SMYD1 (Histone-lysine N-methyltransferase SMYD1), Homo sapiens

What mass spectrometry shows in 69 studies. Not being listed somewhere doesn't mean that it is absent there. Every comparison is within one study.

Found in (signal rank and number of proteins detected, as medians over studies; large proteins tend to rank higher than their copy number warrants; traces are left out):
  soleus muscle | rank 140 of 4700 (2 studies, 110 to 180)
  interventricular septum | rank 190 of 5400 (1 study)
  stem cell-derived cardiomyocyte aggregates | rank 170 of 4000 (1 study)
  skeletal muscle fibers | rank 160 of 2200 (7 studies, 110 to 290)
  left atrium | rank 260 of 5300 (1 study)
  left ventricle | rank 280 of 5000 (5 studies, 180 to 480)
  right atrium | rank 300 of 5200 (2 studies, 260 to 340)
  muscle-tendon tissue | rank 240 of 3000 (1 study)
  left ventricle myocardium | rank 230 of 2700 (2 studies, 160 to 300)
  skeletal muscle | rank 220 of 2000 (16 studies, middle half 180 to 290)
  right ventricle myocardium | rank 280 of 2600 (1 study)
  myocardium | rank 300 of 2800 (1 study)
  cardiac organoids | rank 460 of 5200 (2 studies, 410 to 500)
  heart left ventricle | rank 360 of 3100 (5 studies, 200 to 410)
  left atrial appendage | rank 340 of 2200 (1 study)
  heart | rank 440 of 3500 (4 studies, 330 to 860)
  type 1 skeletal muscle fibers | rank 340 of 1900 (1 study)
  skeletal muscle interstitial fluid | rank 160 of 380 (1 study)
  type 2 skeletal muscle fibers | rank 360 of 1900 (1 study)
  iPSC-derived cardiomyocytes | rank 590 of 4600 (6 studies, 160 to 5400)
  cardiac microtissue | rank 550 of 3300 (1 study)
  right atrial appendage | rank 600 of 3900 (1 study)
  iPSC-derived cardioids | rank 720 of 4600 (1 study)
  iPSC-derived cardiac cells | rank 1200 of 6800 (1 study)
  MO3.13 cells | rank 1200 of 3100 (1 study)
  midbrain organoids | rank 1800 of 6300 (1 study)
  head and neck squamous cell carcinoma tumor | rank 2700 of 9200 (1 study)
  anus | rank 1700 of 2600 (1 study)
  mitral valve | rank 2100 of 3000 (1 study)

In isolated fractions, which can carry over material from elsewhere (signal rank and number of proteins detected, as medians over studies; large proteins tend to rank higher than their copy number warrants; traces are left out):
  myotubes, culture medium | rank 350 of 2500 (1 study)
  skeletal muscle, mitochondria-enriched fraction | rank 320 of 1100 (1 study)

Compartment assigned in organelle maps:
  cytosol | iPSC-CMs

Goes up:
  human embryonic stem cell-derived skeletal muscle myotubes (GENEA016 line) differentiated in culture; follistatin vs untreated: 1.9x (n=3)
  human iPSC-derived cardiomyocytes; day 60 vs day 5 of maturation, wild type: 570x (n=3)
  human iPSC-derived cardiomyocytes; day 60 vs day 5 of maturation, cTnC D65A mutant: 81x (n=3)
  immortalized human KM155C25 skeletal muscle satellite cells; differentiation day 1 (24 h) vs proliferating myoblasts (day -1): 1.7x (n=3)
  immortalized human KM155C25 skeletal muscle satellite cells; differentiation day 2 (48 h) vs proliferating myoblasts (day -1): 4.2x (n=3)
  immortalized human KM155C25 skeletal muscle satellite cells; differentiation day 3 (72 h) vs proliferating myoblasts (day -1): 8.3x (n=3)
  immortalized human KM155C25 skeletal muscle satellite cells; differentiation day 4 (96 h) vs proliferating myoblasts (day -1): 9.1x (n=3)
  human MO3.13 oligodendroglial cell line; PMA (96 h) vs untreated: 23x (n=3)
  human MO3.13 oligodendroglial cell line; PMA vs untreated: 2.8x (n=3)
  primary human myotubes differentiated in culture from skeletal muscle myoblasts in serum-free medium; IGF1 supplementation vs none, day 3 of differentiation: 3x (n=4)
  primary human myotubes differentiated in culture from skeletal muscle myoblasts in serum-free medium; IGF1 supplementation vs none, day 5 of differentiation: 2.3x (n=4)
  primary human myotubes differentiated in culture from skeletal muscle myoblasts in serum-free medium; IGF1 supplementation vs none, day 7 of differentiation: 1.8x (n=4)
  primary human myotubes differentiated in culture from skeletal muscle myoblasts in serum-free medium; IGF1 supplementation vs none, day 8 of differentiation: 2.2x (n=4); this study has 4 more such comparisons